== Tb927.9.4080, Stumpy formation signalling pathway protein, putative in Trypanosoma brucei [Tb927.9.4080:mRNA-p1] ==

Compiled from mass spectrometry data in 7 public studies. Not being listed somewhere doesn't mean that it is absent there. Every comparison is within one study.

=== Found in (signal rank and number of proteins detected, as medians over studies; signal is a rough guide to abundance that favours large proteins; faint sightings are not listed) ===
• bloodstream form — no. 1200 of 3900 (1 study)
• cultured cells — no. 1400 of 3700 (4 studies, 1100 to 1700)

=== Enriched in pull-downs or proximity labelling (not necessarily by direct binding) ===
• PABP1-TurboID pull-down vs untagged wild-type control, in streptavidin pull-downs of biotinylated proteins from Trypanosoma brucei bloodstream-form cells: quantified only in PABP1 bait (n=3)
• Y14-TurboID pull-down vs parental control, in streptavidin pull-downs from soluble fraction of Trypanosoma brucei procyclic cells: quantified only in Y14 (n=2)